## RuvB-like 1 (Ruvbl1) in Rattus norvegicus

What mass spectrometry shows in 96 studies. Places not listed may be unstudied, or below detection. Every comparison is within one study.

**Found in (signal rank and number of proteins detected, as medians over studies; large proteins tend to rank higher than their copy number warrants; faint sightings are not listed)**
- ependymal cells; rank 140 of 1100 (1 study)
- testis; rank 340 of 3000 (4 studies, 250 to 530)
- heart primordium; rank 570 of 7200 (1 study)
- astrocytes; rank 430 of 3700 (1 study)
- Sertoli cells; rank 470 of 4400 (1 study)
- neurointermediate lobe of pituitary; rank 620 of 7400 (2 studies, 410 to 830)
- INS-1E cells; rank 640 of 6300 (2 studies, 330 to 940)
- bronchoalveolar lavage fluid; rank 280 of 1100 (1 study)
- PC12 cells; rank 500 of 3600 (3 studies, 360 to 670)
- spermatids; rank 550 of 4200 (1 study)
- thymus; rank 530 of 3800 (1 study)
- spermatocytes; rank 580 of 4300 (1 study)
- cortical neurons; rank 520 of 3300 (2 studies, 380 to 660)
- RCS cells; rank 530 of 3400 (1 study)
- R28 cells; rank 600 of 4200 (1 study)
- lateral septum; rank 610 of 3800 (1 study)
- primitive heart tube; rank 850 of 7100 (1 study)
- cardiomyocyte-neuron co-culture; rank 510 of 2500 (1 study)
- NR8383 cells; rank 680 of 3700 (2 studies, 530 to 830)
- spleen; rank 590 of 2600 (1 study)
- INS-1 cells; rank 830 of 5000 (1 study)
- glomerulus; rank 950 of 6200 (1 study)
- cultured neuronal cells; rank 980 of 6300 (1 study)
- INS-1 832/13 cells; rank 710 of 3200 (1 study)
- lung; rank 930 of 5100 (3 studies, 860 to 1300)
- prostate; rank 840 of 3900 (1 study)
- ovary; rank 670 of 2400 (1 study)
- cerebellum molecular layer; rank 980 of 5100 (1 study)
- NR8383 macrophages; rank 540 of 1300 (1 study)
- cerebellar white matter; rank 1100 of 4900 (1 study)
- C6 cells; rank 520 of 1100 (2 studies, 460 to 570)
- cardiac fibroblasts; rank 860 of 2800 (1 study)
- cardiomyocytes; rank 970 of 3500 (4 studies, 650 to 1500)
- oligodendrocyte precursor cells; rank 970 of 3400 (1 study)
- skin; rank 460 of 780 (1 study)
- left atrium; rank 1300 of 5600 (1 study)
- heart ventricle; rank 850 of 2100 (1 study)
- bone marrow mesenchymal stromal cells; rank 1600 of 7300 (1 study)
- trigeminal ganglion; rank 1300 of 4800 (1 study)
- right atrium; rank 1400 of 5700 (1 study)
- visual cortex; rank 850 of 1900 (1 study)
- atrial cardiomyocytes; rank 1300 of 4400 (1 study)
- spinal cord; rank 1500 of 5500 (4 studies, 880 to 2900)
- kidney tubules; rank 1700 of 5900 (1 study)
- hippocampus; rank 1500 of 4800 (7 studies, 230 to 2800)
- kidney; rank 1400 of 4000 (6 studies, 1200 to 2200)
- left ventricle; rank 1600 of 5400 (1 study)
- cochlea; rank 1000 of 2000 (1 study)
- right ventricle; rank 1600 of 5300 (1 study)
- medial prefrontal cortex; rank 1500 of 4500 (1 study)
- skeletal muscle; rank 1400 of 3400 (1 study)
- medial amygdala; rank 1600 of 4500 (1 study)
- nucleus accumbens; rank 1900 of 5900 (2 studies, 1300 to 2400)
- brain; rank 1400 of 3300 (8 studies, middle half 1400 to 1600)
- liver; rank 1500 of 3500 (10 studies, middle half 1300 to 1900)
- colon; rank 1100 of 1800 (1 study)
- frontal cortex; rank 2200 of 5800 (2 studies, 2100 to 2300)
- neocortex; rank 1800 of 3300 (1 study)
- heart; rank 2100 of 4400 (7 studies, 1400 to 2700)
- heart left ventricle; rank 1900 of 3300 (4 studies, 1300 to 2300)
- submandibular gland; rank 2200 of 4700 (1 study)
- cerebral cortex; rank 2500 of 3900 (1 study)

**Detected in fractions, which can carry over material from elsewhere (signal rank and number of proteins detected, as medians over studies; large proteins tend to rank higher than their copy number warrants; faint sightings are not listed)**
- NCI-H358 cells in decellularized lung scaffold, extracellular matrix extract (Homo sapiens with Rattus norvegicus); rank 110 of 3000 (1 study)
- forebrain, nucleus; rank 140 of 850 (1 study)
- BxPC-3 cells, extracellular vesicles (Homo sapiens with Rattus norvegicus); rank 230 of 960 (1 study)
- INS-1E cells, membranes; rank 730 of 9300 (1 study)
- PC12 cells, culture medium; rank 390 of 1900 (1 study)
- spermatids, manchette; rank 390 of 1700 (1 study)
- INS-1E cells, nucleus; rank 960 of 9300 (1 study)
- INS-1E cells, cytoplasm; rank 860 of 6800 (1 study)
- liver, microsomes; rank 860 of 5400 (1 study)

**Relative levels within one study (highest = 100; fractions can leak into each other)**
- testis 100, spleen 35, lung 22, kidney 13, down to skeletal muscle 7
- testis 100, lung 26, kidney 18, skeletal muscle 15
- testis 100, brain 28, kidney 22, liver 20

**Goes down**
- ZSF1 obese (HFpEF) vs ZSF1 lean — heart tissue of about 20-week-old ZSF1 rats fed a Purina diet — 3.4x (n=3)

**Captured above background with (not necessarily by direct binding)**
- AKAP2 immunoprecipitation vs control IgG — anti-AKAP2 immunoprecipitations from primary rat cardiac fibroblasts — 4.6x (n=3)

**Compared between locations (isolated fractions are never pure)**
- defect callus with scaffold vs contralateral bone, non-diabetic rats, 21 days — femoral bone tissue of rats — 1.6x lower (n=4)
- defect callus with scaffold vs contralateral bone, diabetic rats, 21 days — femoral bone tissue of rats — 1.5x lower (n=4)
- tubules vs glomeruli, after ex vivo perifusion — Rattus norvegicus — 2.1x lower (n=3)
- testis vs liver, both fresh frozen — Rattus norvegicus — 7.4x higher (n=4)
- testis vs kidney — Rattus norvegicus — 5.6x higher (n=4)
- testis vs liver — Rattus norvegicus — 4.1x higher (n=3)